**Tetratricopeptide repeat protein 8 (Ttc8), Mus musculus [Q8VD72]**

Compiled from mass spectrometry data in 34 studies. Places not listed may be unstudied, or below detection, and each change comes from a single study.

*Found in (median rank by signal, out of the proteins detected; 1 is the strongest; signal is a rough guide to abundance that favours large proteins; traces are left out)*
* spinal cord stem cell cultures  rank 670 of 7700 (1 study)
* retina  rank 1600 of 4500 (12 studies, middle half 1500 to 2400)
* neural retina  rank 2100 of 6200 (2 studies, 1800 to 2300)
* round spermatids  rank 3100 of 6100 (2 studies, 2900 to 3200)
* primary neurons  rank 4000 of 9200 (1 study)
* pancreatic islets  rank 4600 of 8500 (2 studies, 3800 to 5400)
* testis  rank 4700 of 8400 (3 studies, 2500 to 7100)
* cerebral cortex  rank 4800 of 7200 (3 studies, 3100 to 5900)
* brain  rank 6100 of 9400 (3 studies, 3400 to 6800)
* glomeruli  rank 6200 of 9700 (1 study)
* kidney  rank 7200 of 11000 (1 study)

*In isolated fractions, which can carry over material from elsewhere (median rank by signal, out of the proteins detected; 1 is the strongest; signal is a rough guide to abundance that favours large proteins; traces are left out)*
* retina photoreceptor segments, photoreceptor segments  rank 600 of 3000 (1 study)
* retina, membranes  rank 810 of 4200 (1 study)

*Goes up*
* early pachytene vs zygotene spermatocytes — sorted male germ cells from mouse testis — 3.1x (n=3)

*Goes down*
* round spermatids vs late diplotene spermatocytes — sorted male germ cells from mouse testis — 1.5x (n=3)
* NHWD870 (4 mg/kg, 3 weeks) vs untreated — testis of six-week-old male C57 mice — 1.3x (n=3)

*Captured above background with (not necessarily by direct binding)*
* wild-type Cplx4 peptide pull-down vs SNARE-binding-deficient mutant Cplx4 peptide pull-down — Cplx4 peptide affinity purifications from detergent extracts of adult mouse retina — 3.6x (n=6, technical repeats)

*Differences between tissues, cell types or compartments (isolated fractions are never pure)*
* outer nuclear layer vs photoreceptor segments, in control mice — Mus musculus — 22x lower (n=6)